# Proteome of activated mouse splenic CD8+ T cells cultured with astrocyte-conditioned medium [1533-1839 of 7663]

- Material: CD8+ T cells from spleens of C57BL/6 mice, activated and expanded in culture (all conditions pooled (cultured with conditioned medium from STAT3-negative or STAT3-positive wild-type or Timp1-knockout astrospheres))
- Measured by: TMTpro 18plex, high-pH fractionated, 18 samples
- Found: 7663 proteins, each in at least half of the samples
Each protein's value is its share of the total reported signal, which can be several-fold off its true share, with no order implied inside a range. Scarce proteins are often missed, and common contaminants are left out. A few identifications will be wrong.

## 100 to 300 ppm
Abcb1b (ATP-dependent translocase ABCB1) [P06795]; Abcd3 (ATP-binding cassette sub-family D member 3) [P55096]; Abi1 (Abl interactor 1) [Q8CBW3]; Acad8 (Isobutyryl-CoA dehydrogenase, mitochondrial) [Q9D7B6]; Acap1 (Arf-GAP with coiled-coil, ANK repeat and PH domain-containing protein 1) [Q8K2H4]; Acot2 (Acyl-coenzyme A thioesterase 2, mitochondrial) [Q9QYR9]; Acsf3 (Malonate--CoA ligase ACSF3, mitochondrial) [Q3URE1]; Acsl3 (Fatty acid CoA ligase Acsl3) [Q9CZW4]; Actl6a (Actin-like protein 6A) [Q9Z2N8]; Actr1a (Alpha-centractin) [P61164]; Ada (Adenosine deaminase) [P03958].
Add1 (Alpha-adducin) [Q9QYC0]; Akap1 (A-kinase anchor protein 1, mitochondrial) [O08715]; Akt1 (RAC-alpha serine/threonine-protein kinase) [P31750]; Akt2 (RAC-beta serine/threonine-protein kinase) [Q60823]; Aldh3a2 (Aldehyde dehydrogenase family 3 member A2) [P47740]; Aldh6a1 (Methylmalonate-semialdehyde/malonate-semialdehyde dehydrogenase [acylating], mitochondrial) [Q9EQ20]; Alyref (THO complex subunit 4) [O08583]; Anapc7 (Anaphase-promoting complex subunit 7) [Q9WVM3]; Ank2 (Ankyrin-2) [Q8C8R3]; Ankhd1 (Ankyrin repeat and KH domain containing 1) [E9PUR0]; Apaf1 (Apoptotic protease-activating factor 1) [O88879].
Apip (Methylthioribulose-1-phosphate dehydratase) [Q9WVQ5]; Araf (Serine/threonine-protein kinase A-Raf) [P04627]; Arhgap30 (Rho GTPase-activating protein 30) [Q640N3]; Arhgap4 (Rho GTPase activating protein 4) [B1AUY3]; Arhgef6 (Rho guanine nucleotide exchange factor 6) [Q8K4I3]; Arih1 (E3 ubiquitin-protein ligase ARIH1) [Q9Z1K5]; Arpc5l (Actin-related protein 2/3 complex subunit 5-like protein) [Q9D898]; Atp5if1 (ATPase inhibitor, mitochondrial) [O35143]; Atp6v1h (V-type proton ATPase subunit H) [Q8BVE3]; Atp7a (Copper-transporting ATPase 1) [Q64430]; Bag6 (Large proline-rich protein BAG6) [Q9Z1R2].
Bcap31 (B-cell receptor-associated protein 31) [Q61335]; Blvra (Biliverdin reductase A) [Q9CY64]; Brd2 (Bromodomain-containing protein 2) [Q7JJ13]; Bsg (Basigin) [P18572]; Cab39 (Calcium-binding protein 39) [Q06138]; Camk2d (Calcium/calmodulin-dependent protein kinase type II subunit delta) [Q6PHZ2]; Cand2 (Cullin-associated NEDD8-dissociated protein 2) [Q6ZQ73]; Capns1 (Calpain small subunit 1) [O88456]; Caprin1 (Caprin-1) [Q60865]; Cd2ap (CD2-associated protein) [Q9JLQ0]; Cdc42 (Cell division control protein 42 homolog) [P60766].
Cdk11b (Cyclin-dependent kinase 11B) [P24788]; Cdk2 (Cyclin-dependent kinase 2) [P97377]; Celf2 (CUGBP Elav-like family member 2) [Q9Z0H4]; Chaf1a (Chromatin assembly factor 1 subunit A) [Q9QWF0]; Chchd3 (MICOS complex subunit Mic19) [Q9CRB9]; Ciapin1 (Anamorsin) [Q8WTY4]; Clptm1 (Putative lipid scramblase CLPTM1) [Q8VBZ3]; Cltb (Clathrin light chain B) [Q6IRU5]; Clybl (Citramalyl-CoA lyase, mitochondrial) [Q8R4N0]; Cnot2 (CCR4-NOT transcription complex subunit 2) [Q8C5L3]; Comt (Catechol O-methyltransferase) [O88587].
Cope (Coatomer subunit epsilon) [O89079]; Coro1c (Coronin-1C) [Q9WUM4]; Cpt1a (Carnitine O-palmitoyltransferase 1, liver isoform) [P97742]; Csnk2a2 (Casein kinase II subunit alpha') [O54833]; Ctnnbl1 (Beta-catenin-like protein 1) [Q9CWL8]; Cul4a (Cullin-4A) [Q3TCH7]; Cyb5a (Cytochrome b5) [P56395]; Dbn1 (Drebrin) [Q9QXS6]; Dcaf13 (DDB1- and CUL4-associated factor 13) [Q6PAC3]; Ddx20 (Probable ATP-dependent RNA helicase DDX20) [Q9JJY4]; Ddx50 (ATP-dependent RNA helicase DDX50) [Q99MJ9].
Dennd4c (DENN domain-containing protein 4C) [A6H8H2]; Dhfr (Dihydrofolate reductase) [P00375]; Dhrs7b (Dehydrogenase/reductase SDR family member 7B) [Q99J47]; Dhx33 (ATP-dependent RNA helicase DHX33) [Q80VY9]; Dhx38 (Pre-mRNA-splicing factor ATP-dependent RNA helicase PRP16) [Q80X98]; Dlgap5 (Disks large-associated protein 5) [Q8K4R9]; Dnajc9 (DnaJ homolog subfamily C member 9) [Q91WN1]; Ebna1bp2 (Probable rRNA-processing protein EBP2) [Q9D903]; Eed (Polycomb protein EED) [Q921E6]; Eif2ak2 (Interferon-induced, double-stranded RNA-activated protein kinase) [Q03963]; Eif2b4 (Translation initiation factor eIF2B subunit delta) [Q61749].
Eif3h (Eukaryotic translation initiation factor 3 subunit H) [Q91WK2]; Eif3m (Eukaryotic translation initiation factor 3 subunit M) [Q99JX4]; Elac2 (Zinc phosphodiesterase ELAC protein 2) [Q80Y81]; Elp4 (Elongator complex protein 4) [Q9ER73]; Emb (Embigin) [P21995]; Emc2 (ER membrane protein complex subunit 2) [Q9CRD2]; Eno3 (Beta-enolase) [P21550]; Eps15l1 (Epidermal growth factor receptor substrate 15-like 1) [Q60902]; Erc1 (ELKS/Rab6-interacting/CAST family member 1) [Q99MI1]; Erh (Enhancer of rudimentary homolog) [P84089]; Erlin2 (Erlin-2) [Q8BFZ9].
Ermp1 (Endoplasmic reticulum metallopeptidase 1) [Q3UVK0]; Erp44 (Endoplasmic reticulum resident protein 44) [Q9D1Q6]; Esd (S-formylglutathione hydrolase) [Q9R0P3]; Ewsr1 (RNA-binding protein EWS) [Q61545]; Exoc4 (Exocyst complex component 4) [O35382]; Ezh2 (Histone-lysine N-methyltransferase EZH2) [Q61188]; Fam114a2 (Protein FAM114A2) [Q8VE88]; Fam50a/Fam50b (Protein FAM50A) [Q9WV03]; Fam98a (Protein FAM98A) [Q3TJZ6]; Fech (Ferrochelatase, mitochondrial) [P22315]; Fip1l1 (Pre-mRNA 3'-end-processing factor FIP1) [Q9D824].
Fkbp3 (Peptidyl-prolyl cis-trans isomerase FKBP3) [Q62446]; Fkbp6 (Inactive peptidyl-prolyl cis-trans isomerase FKBP6) [Q91XW8]; Flad1 (FAD synthase) [Q8R123]; Fxr2 (RNA-binding protein FXR2) [Q9WVR4]; Gaa (Lysosomal alpha-glucosidase) [P70699]; Gabpa (GA-binding protein alpha chain) [Q00422]; Gatad2b (Transcriptional repressor p66-beta) [Q8VHR5]; Gatd3 (Glutamine amidotransferase-like class 1 domain-containing protein 3, mitochondrial) [Q9D172]; Gbp2 (Guanylate-binding protein 2) [Q9Z0E6]; Gga1 (ADP-ribosylation factor-binding protein GGA1) [Q8R0H9]; Gimap8 (GTPase IMAP family member 8) [Q75N62].
Glipr2 (Golgi-associated plant pathogenesis-related protein 1) [Q9CYL5]; Gmpr2 (GMP reductase 2) [Q99L27]; Gnas (Guanine nucleotide-binding protein G(s) subunit alpha isoforms XLas) [Q6R0H7]; Gnl1 (Guanine nucleotide-binding protein-like 1) [P36916]; Gphn (Gephyrin) [Q8BUV3]; Gripap1 (GRIP1-associated protein 1) [Q8VD04]; Gsdmd (Gasdermin-D) [Q9D8T2]; Gstm2 (Glutathione S-transferase Mu 2) [P15626]; Gtf3c5 (General transcription factor 3C polypeptide 5) [Q8R2T8]; Gulp1 (PTB domain-containing engulfment adapter protein 1) [Q8K2A1]; Gzmc (Granzyme C) [P08882].
H2bu2 (H2B.U histone 2) [Q9D2U9]; H6pd (GDH/6PGL endoplasmic bifunctional protein) [Q8CFX1]; Hbs1l (HBS1-like protein) [Q69ZS7]; Hmmr (Hyaluronan mediated motility receptor) [Q00547]; Htatsf1 (17S U2 SnRNP complex component HTATSF1) [Q8BGC0]; Ikzf1 (DNA-binding protein Ikaros) [Q03267]; Il16 (Pro-interleukin-16) [O54824]; Ilf2 (Interleukin enhancer-binding factor 2) [Q9CXY6]; Impa1 (Inositol monophosphatase 1) [O55023]; Inpp4b (Type II inositol 3,4-bisphosphate 4-phosphatase) [Q6P1Y8]; Ints3 (Integrator complex subunit 3) [Q7TPD0].
Ints7 (Integrator complex subunit 7) [Q7TQK1]; Irak4 (Interleukin-1 receptor-associated kinase 4) [Q8R4K2]; Itk (Tyrosine-protein kinase ITK/TSK) [Q03526]; Iws1 (Protein IWS1 homolog) [Q8C1D8]; Jmjd1c (Probable JmjC domain-containing histone demethylation protein 2C) [Q69ZK6]; Kdm2a (Lysine-specific demethylase 2A) [P59997]; Kif22 (Kinesin-like protein KIF22) [Q3V300]; Kpna2 (Importin subunit alpha-1) [P52293]; Lgals3bp (Galectin-3-binding protein) [Q07797]; Lsg1 (Large subunit GTPase 1 homolog) [Q3UM18]; Lsm14a (Protein LSM14 homolog A) [Q8K2F8].
Malt1 (Mucosa-associated lymphoid tissue lymphoma translocation protein 1 homolog) [Q2TBA3]; Manba (Beta-mannosidase) [Q8K2I4]; Manf (Mesencephalic astrocyte-derived neurotrophic factor) [Q9CXI5]; Map4k4 (Mitogen-activated protein kinase kinase kinase kinase 4) [P97820]; Mcmbp (Mini-chromosome maintenance complex-binding protein) [Q8R3C0]; Metap2 (Methionine aminopeptidase 2) [O08663]; Mgat2 (Alpha-1,6-mannosyl-glycoprotein 2-beta-N-acetylglucosaminyltransferase) [Q921V5]; Mipep (Mitochondrial intermediate peptidase) [A6H611]; Mrpl38 (Large ribosomal subunit protein mL38) [Q8K2M0]; Mrpl45 (Large ribosomal subunit protein mL45) [Q9D0Q7]; Mrps27 (Small ribosomal subunit protein mS27) [Q8BK72].
Myg1 (MYG1 exonuclease) [Q9JK81]; Myl6 (Myosin light polypeptide 6) [Q60605]; Naa35 (N-alpha-acetyltransferase 35, NatC auxiliary subunit) [Q6PHQ8]; Naa50 (N-alpha-acetyltransferase 50) [Q6PGB6]; Nae1 (NEDD8-activating enzyme E1 regulatory subunit) [Q8VBW6]; Nap1l4 (Nucleosome assembly protein 1-like 4) [Q78ZA7]; Ndc80 (Kinetochore protein NDC80 homolog) [Q9D0F1]; Ndufa13 (NADH dehydrogenase [ubiquinone] 1 alpha subcomplex subunit 13) [Q9ERS2]; Ndufs4 (NADH dehydrogenase [ubiquinone] iron-sulfur protein 4, mitochondrial) [Q9CXZ1]; Nek7 (Serine/threonine-protein kinase Nek7) [Q9ES74]; Nelfb (Negative elongation factor B) [Q8C4Y3].
Nfatc2 (Nuclear factor of activated T-cells, cytoplasmic 2) [Q60591]; Nit2 (Omega-amidase NIT2) [Q9JHW2]; Nmral1 (NmrA-like family domain-containing protein 1) [Q8K2T1]; Noc2l (Nucleolar complex protein 2 homolog) [Q9WV70]; Nom1 (Nucleolar MIF4G domain-containing protein 1) [Q3UFM5]; Nras (GTPase NRas) [P08556]; Nudcd1 (NudC domain-containing protein 1) [Q6PIP5]; Ociad1 (OCIA domain-containing protein 1) [Q9CRD0]; Ogfr (Opioid growth factor receptor) [Q99PG2]; Otud4 (OTU domain-containing protein 4) [B2RRE7]; Pabpn1 (Polyadenylate-binding protein 2) [Q8CCS6].
Paf1 (RNA polymerase II-associated factor 1 homolog) [Q8K2T8]; Pcmt1 (Protein-L-isoaspartate(D-aspartate) O-methyltransferase) [P23506]; Pdcd4 (Programmed cell death protein 4) [Q61823]; Pdk1 ([Pyruvate dehydrogenase (acetyl-transferring)] kinase isozyme 1, mitochondrial) [Q8BFP9]; Pdlim2 (PDZ and LIM domain protein 2) [Q8R1G6]; Pdlim5 (PDZ and LIM domain protein 5) [Q8CI51]; Pdxdc1 (Pyridoxal-dependent decarboxylase domain-containing protein 1) [Q99K01]; Pepd (Xaa-Pro dipeptidase) [Q11136]; Pgm2 (Phosphopentomutase) [Q7TSV4]; Phf6 (PHD finger protein 6) [Q9D4J7]; Picalm (Phosphatidylinositol-binding clathrin assembly protein) [Q7M6Y3].
Pik3r4 (Phosphoinositide 3-kinase regulatory subunit 4) [Q8VD65]; Pls3 (Plastin-3) [Q99K51]; Pogz (Pogo transposable element with ZNF domain) [Q8BZH4]; Ppan (Suppressor of SWI4 1 homolog) [Q91YU8]; Ppfia1 (Ppfia1 protein) [B2RXQ2]; Ppm1b (Protein phosphatase 1B) [P36993]; Ppp1ca (Serine/threonine-protein phosphatase PP1-alpha catalytic subunit) [P62137]; Ppp1r7 (Protein phosphatase 1 regulatory subunit 7) [Q3UM45]; Ppp6r3 (Serine/threonine-protein phosphatase 6 regulatory subunit 3) [Q922D4]; Ppwd1 (Peptidylprolyl isomerase domain and WD repeat-containing protein 1) [Q8CEC6]; Prim1 (DNA primase small subunit) [P20664].
Prim2 (DNA primase large subunit) [P33610]; Prkar1a (cAMP-dependent protein kinase type I-alpha regulatory subunit) [Q9DBC7]; Prpf31 (U4/U6 small nuclear ribonucleoprotein Prp31) [Q8CCF0]; Prpf39 (Pre-mRNA-processing factor 39) [Q8K2Z2]; Psmb7 (Proteasome subunit beta type-7) [P70195]; Psme4 (Proteasome activator complex subunit 4) [Q5SSW2]; Ptbp1 (Polypyrimidine tract-binding protein 1) [P17225]; Ptpn2 (Tyrosine-protein phosphatase non-receptor type 2) [Q06180]; Pum2 (Pumilio homolog 2) [Q80U58]; Pus1 (Pseudouridylate synthase 1 homolog) [Q9WU56]; Pus10 (tRNA pseudouridine synthase Pus10) [Q9D3U0].
Rab18 (Ras-related protein Rab-18) [P35293]; Rab2a (Ras-related protein Rab-2A) [P53994]; Rabggta (Geranylgeranyl transferase type-2 subunit alpha) [Q9JHK4]; Rad21 (Double-strand-break repair protein rad21 homolog) [Q61550]; Rae1 (mRNA export factor) [Q8C570]; Ran (GTP-binding nuclear protein Ran) [P62827]; Rbm12 (RNA-binding protein 12) [Q8R4X3]; Rbpj (Recombining binding protein suppressor of hairless) [P31266]; Rcl1 (RNA 3'-terminal phosphate cyclase-like protein) [Q9JJT0]; Rcor1 (REST corepressor 1) [Q8CFE3]; Rfc3 (Replication factor C subunit 3) [Q8R323].
Rhog (Rho-related GTP-binding protein RhoG) [P84096]; Ripk3 (Receptor-interacting serine/threonine-protein kinase 3) [Q9QZL0]; Rnf214 (RING finger protein 214) [Q8BFU3]; Rpl18 (Large ribosomal subunit protein eL18) [P35980]; Rpl29 (Large ribosomal subunit protein eL29) [P47915]; Rpl7a (Large ribosomal subunit protein eL8) [P12970]; Rps21 (Small ribosomal subunit protein eS21) [Q9CQR2]; Rps26 (Small ribosomal subunit protein eS26) [P62855]; Rrm2 (Ribonucleoside-diphosphate reductase subunit M2) [P11157]; Rsl1d1 (Ribosomal L1 domain-containing protein 1) [Q8BVY0]; Rtf1 (RNA polymerase-associated protein RTF1 homolog) [A2AQ19].
Rtn4 (Reticulon-4) [Q99P72]; Safb2 (Scaffold attachment factor B2) [Q80YR5]; Sarnp (SAP domain-containing ribonucleoprotein) [Q9D1J3]; Sbno1 (Protein strawberry notch homolog 1) [Q689Z5]; Scaf11 (SR-related CTD-associated factor 11) [E9PZM7]; Scp2 (Sterol carrier protein 2) [P32020]; Scyl2 (SCY1-like protein 2) [Q8CFE4]; Sdad1 (Protein SDA1 homolog) [Q80UZ2]; Sec24b (SEC24 homolog B, COPII coat complex component) [Q80ZX0]; Sec24d (SEC24 homolog D, COPII coat complex component) [Q6NXL1]; Sec61a1 (Protein transport protein Sec61 subunit alpha isoform 1) [P61620].
Sel1l (Protein sel-1 homolog 1) [Q9Z2G6]; Septin1 (Septin-1) [P42209]; Serhl (Serine hydrolase-like protein) [Q9EPB5]; Serpinb6b (NK13) [O08804]; Setd2 (Histone-lysine N-methyltransferase SETD2) [E9Q5F9]; Sf1 (Splicing factor 1) [Q64213]; Sf3a2 (Splicing factor 3A subunit 2) [Q62203]; Shmt1 (Serine hydroxymethyltransferase, cytosolic) [P50431]; Slc25a20 (Mitochondrial carnitine/acylcarnitine carrier protein) [Q9Z2Z6]; Slc38a10 (Solute carrier family 38 member 10) [Q5I012]; Smarcad1 (SWI/SNF-related matrix-associated actin-dependent regulator of chromatin subfamily A containing DEAD/H box 1) [Q04692].
Smpd4 (Sphingomyelin phosphodiesterase 4) [Q6ZPR5]; Srgap2 (SLIT-ROBO Rho GTPase-activating protein 2) [Q91Z67]; Srsf3 (Serine/arginine-rich splicing factor 3) [P84104]; Srsf5 (Serine/arginine-rich splicing factor 5) [O35326]; Stam2 (Signal transducing adapter molecule 2) [O88811]; Stat6 (Signal transducer and transcription activator 6) [P52633]; Stim1 (Stromal interaction molecule 1) [P70302]; Stk24 (Serine/threonine-protein kinase 24) [Q99KH8]; Stk26 (Serine/threonine-protein kinase 26) [Q99JT2]; Stk38 (Serine/threonine-protein kinase 38) [Q91VJ4]; Stmn1 (Stathmin) [P54227].
Strn3 (Striatin-3) [Q9ERG2]; Surf6 (Surfeit locus protein 6) [P70279]; Suz12 (Polycomb protein Suz12) [Q80U70]; Tacc1 (Transforming acidic coiled-coil-containing protein 1) [Q6Y685]; Tacc3 (Transforming acidic coiled-coil-containing protein 3) [Q9JJ11]; Tanc1 (Protein TANC1) [Q0VGY8]; Taok3 (Serine/threonine-protein kinase TAO3) [Q8BYC6]; Tbce (Tubulin-specific chaperone E) [Q8CIV8]; Tbl1x (F-box-like/WD repeat-containing protein TBL1X) [Q9QXE7]; Tecr (Very-long-chain enoyl-CoA reductase) [Q9CY27]; Tex10 (Testis-expressed protein 10) [Q3URQ0].
Thoc3 (THO complex subunit 3) [Q8VE80]; Tiprl (TIP41-like protein) [Q8BH58]; Tmf1 (TATA element modulatory factor) [B9EKI3]; Tor1aip1 (Torsin-1A-interacting protein 1) [Q921T2]; Trappc11 (Trafficking protein particle complex subunit 11) [B2RXC1]; Trim33 (E3 ubiquitin-protein ligase TRIM33) [Q99PP7]; Trim56 (E3 ubiquitin-protein ligase TRIM56) [Q80VI1]; Trio (Triple functional domain protein) [Q0KL02]; Trmt1l (tRNA (guanine(27)-N(2))-dimethyltransferase) [A2RSY6]; Txlna (Alpha-taxilin) [Q6PAM1]; Txndc5 (Thioredoxin domain-containing protein 5) [Q91W90].
Uba7 (Ubiquitin-like modifier-activating enzyme 7) [Q9DBK7]; Ubap2 (Ubiquitin-associated protein 2) [Q91VX2]; Ubash3a (Ubiquitin-associated and SH3 domain-containing protein A) [Q3V3E1]; Ube2k (Ubiquitin-conjugating enzyme E2 K) [P61087]; Ube2v1 (Ubiquitin-conjugating enzyme E2 variant 1) [Q9CZY3]; Ube3c (Ubiquitin-protein ligase E3C) [Q80U95]; Ubxn4 (UBX domain-containing protein 4) [Q8VCH8]; Usp36 (Ubiquitin carboxyl-terminal hydrolase 36) [B1AQJ2]; Utp18 (U3 small nucleolar RNA-associated protein 18 homolog) [Q5SSI6]; Vps11 (Vacuolar protein sorting-associated protein 11 homolog) [Q91W86]; Vps39 (Vam6/Vps39-like protein) [Q8R5L3].
Vps4b (Vacuolar protein sorting-associated protein 4B) [P46467]; Yars2 (Tyrosine--tRNA ligase, mitochondrial) [Q8BYL4]; Ybx3 (Y-box-binding protein 3) [Q9JKB3]; Ykt6 (Synaptobrevin homolog YKT6) [Q9CQW1]; Ythdf2 (YTH domain-containing family protein 2) [Q91YT7]; Zc3h13 (Zinc finger CCCH domain-containing protein 13) [E9Q784]; Zc3h14 (Zinc finger CCCH domain-containing protein 14) [Q8BJ05]; Znf512 (Zinc finger protein 512) [Q69Z99]; Znf598 (E3 ubiquitin-protein ligase ZNF598) [Q80YR4]; Znf622 (Cytoplasmic 60S subunit biogenesis factor ZNF622) [Q91VY9].